Title: TG 14:0_14:0_14:0

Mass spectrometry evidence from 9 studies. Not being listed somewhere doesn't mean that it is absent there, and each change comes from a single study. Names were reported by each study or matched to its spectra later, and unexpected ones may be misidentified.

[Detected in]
- head (Drosophila melanogaster)  1 study
- MDA-MB-468 cells (Homo sapiens)  1 study
- adipocytes (Homo sapiens)  1 study
- A375 cells (Homo sapiens)  1 study
- amniotic fluid (Homo sapiens)  1 study
- blood plasma (Homo sapiens)  1 study
- ear skin (Mus musculus)  1 study
- testis (Mus musculus)  1 study
- peritoneal macrophages (Mus musculus)  1 study
- bone marrow-derived macrophages (Mus musculus)  1 study
- lung (Mus musculus)  1 study
- lung (Mus musculus with Mycobacterium tuberculosis)  1 study

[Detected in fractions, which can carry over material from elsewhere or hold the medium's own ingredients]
- culture medium (Homo sapiens)  1 study

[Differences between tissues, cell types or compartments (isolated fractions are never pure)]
- Mus musculus | bone marrow-derived macrophages vs resident peritoneal macrophages | 3.2× lower (n=6)